== H2BC14 Histone H2B type 1-M in Homo sapiens ==

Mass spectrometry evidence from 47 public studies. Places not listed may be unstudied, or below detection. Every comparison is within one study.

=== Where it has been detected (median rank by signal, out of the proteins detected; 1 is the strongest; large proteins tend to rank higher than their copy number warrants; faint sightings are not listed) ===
  choroid plexus organoids — #2 of 6300 (1 study)
  IMR-90 cells — #3 of 8800 (1 study)
  peripheral blood AML blasts — #3 of 5500 (1 study)
  peripheral blood leukemia cells — #3 of 5500 (1 study)
  H9 embryonic stem cells — #3 of 4600 (1 study)
  EGI-1 cells — #4 of 5800 (1 study)
  differentiated SH-SY5Y cells — #2 of 1300 (1 study)
  SEM cells — #9 of 8100 (1 study)
  A375R cells — #9 of 5600 (1 study)
  MOLT-4 cells — #9 of 5000 (1 study)
  VL-17A cells — #16 of 6100 (1 study)
  MCF7-TR cells — #11 of 1300 (1 study)
  bone marrow plasma cells — #64 of 2800 (1 study)
  C-33 A cells — #46 of 1400 (1 study)
  SiHa cells — #88 of 1400 (1 study)
  ACH-3P cells — #130 of 2600 (1 study)
  low-grade serous ovarian carcinoma cell lines — #280 of 5500 (1 study)
  SK-N-BE(2) cells — #300 of 6000 (1 study)
  BPH1 cells — #160 of 1600 (1 study)
  brainstem organoids — #240 of 3000 (1 study)
  tumor — #380 of 6200 (1 study)
  HepaRG cells — #440 of 2200 (1 study)
  embryonic stem cells — #1600 of 6200 (2 studies, 270 to 3000)
  A673 cells — #2100 of 6300 (1 study)
  CD4+ T cells — #2400 of 7700 (1 study)
  Caki-1 cells — #1500 of 2200 (1 study)
  luminal progenitor cells — #2800 of 5800 (1 study)
  pancreatic neuroendocrine neoplasm — #3100 of 7000 (1 study)
  SW620 cells — #3300 of 7900 (1 study)

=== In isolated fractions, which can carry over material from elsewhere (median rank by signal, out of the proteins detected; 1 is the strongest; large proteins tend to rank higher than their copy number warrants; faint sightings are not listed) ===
  SU-DHL-5 cells, chromatin — #1 of 3400 (1 study)
  fetal cortex cerebroids, cellular CHAPS-soluble fraction — #4 of 2700 (1 study)
  kidney organoids, extracellular matrix — #7 of 3500 (1 study)
  HEK293 cells, chromatin — #10 of 4500 (1 study)
  fetal cortex cerebroids, soluble ECM fraction — #11 of 2800 (1 study)
  Jurkat cells, extracellular vesicles — #9 of 1600 (1 study)
  coronary artery endothelial cells, nucleus — #19 of 1200 (1 study)
  lung, insoluble fraction — #21 of 1400 (1 study)
  K562 cells, lysosomes — #51 of 3700 (1 study)
  subventricular zone, extracellular matrix — #30 of 700 (1 study)
  frontal cortex, extracellular matrix — #56 of 900 (1 study)
  fetal cortex cerebroids, insoluble extracellular matrix fraction — #100 of 2500 (1 study)
  HCT116 cells, mitochondria — #120 of 2700 (1 study)
  endometrial tumor, extracellular vesicles — #89 of 900 (1 study)
  iPSC-derived motor neurons, synaptosomes — #300 of 3300 (1 study)
  HCT116 cells, membranes — #610 of 3800 (1 study)
  K562 cells, lysosomal insoluble fraction — #710 of 3600 (1 study)
  HCT116 cells, cytoplasm — #960 of 3200 (1 study)

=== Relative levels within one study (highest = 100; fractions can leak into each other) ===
  adipose-derived mesenchymal stromal cells extracellular vesicles 100, dermal fibroblasts extracellular vesicles 88, dermal fibroblasts culture medium 9, adipose-derived mesenchymal stromal cells culture medium 4

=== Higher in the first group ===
  human PANC-1 pancreatic carcinoma cells | vvDD-IL2 vaccinia virus infection vs mock | 1.3x (n=4)
  human SU-DHL-6 diffuse large B cell lymphoma cells | EZH2 inhibitor vs DMSO | 1.6x (n=4)
  human SU-DHL-6 diffuse large B cell lymphoma cells | DOT1L inhibitor plus EZH2 inhibitor vs DMSO | 3.5x (n=4)

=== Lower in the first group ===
  human A375 melanoma cells | auranofin vs untreated control | 1.5x (n=3)
  lysosomes isolated by Lyso-IP from human K562 CRISPRi cells (total lysosomal extract) | MYLIP knockdown vs non-targeting control | 1.9x (n=3)
  lysosomes isolated by Lyso-IP from human K562 CRISPRi cells (total lysosomal extract) | ATP6V1E1 knockdown vs non-targeting control | 4.3x (n=3)
  human MDA-MB-231 breast cancer cells | palbociclib (7 days) vs DMSO, in serum-containing medium | 4.2x (n=2)
  human MDA-MB-231 breast cancer cells | palbociclib (7 days) vs DMSO, serum-free medium for the last 24 h | 3.8x (n=3)
  human SW620 colorectal adenocarcinoma cells vs human SW480 colorectal adenocarcinoma cells | SW620 vs SW480 cells | 1.3x (n=3)

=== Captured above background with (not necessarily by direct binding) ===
  extracellular vesicles from primary human adipose-derived stem/stromal cells cultured in serum-free medium vs conditioned medium of primary human adipose-derived stem/stromal cells cultured in serum-free medium | extracellular vesicles vs conditioned medium | 28x (n=3)
  extracellular vesicles from primary human dermal fibroblasts cultured in serum-free medium vs conditioned medium of primary human dermal fibroblasts cultured in serum-free medium | extracellular vesicles vs conditioned medium | 10x (n=3)
  streptavidin pull-downs of biotinylated proteins from human MRC-5/hTERT lung fibroblasts expressing TurboID fusions | IFNAR1-TurboID vs Lyn11-GFP-TurboID, no IFN-α2 | 4.4x (n=2)
  streptavidin pull-downs of biotinylated proteins from human MRC-5/hTERT lung fibroblasts expressing TurboID fusions | IFNAR1-TurboID vs Lyn11-GFP-TurboID, both with IFN-α2 for 20 min | 5.3x (n=3)
  streptavidin pull-downs of biotinylated proteins from human MRC-5/hTERT lung fibroblasts expressing TurboID fusions | IFNAR1-TurboID vs Lyn11-GFP-TurboID, both with IFN-α2 for 60 min | 5.9x (n=3)
  streptavidin pull-downs of biotinylated proteins from human MRC-5/hTERT lung fibroblasts expressing TurboID fusions | IFNAR2-TurboID vs Lyn11-GFP-TurboID, both with IFN-α2 for 20 min | 2.5x (n=3)

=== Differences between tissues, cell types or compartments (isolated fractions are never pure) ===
  Homo sapiens hCMEC/D3 cells | plasma membrane vs crude membrane in hCMEC/D3 cells | 1.8x lower (n=3)

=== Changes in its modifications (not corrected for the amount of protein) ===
  S39 phosphorylation (Q99879): human PANC-1 pancreatic carcinoma cells | vvDD-IL2 vaccinia virus infection vs mock | 1.5x lower (n=4)
  S57 phosphorylation (Q99879): human Jurkat T cells | activation for 6 h vs unstimulated | 1.6x higher (n=3)
  S57 phosphorylation (Q99879): human PANC-1 pancreatic carcinoma cells | vvDD-IL2 vaccinia virus infection vs mock | 1.4x lower (n=4)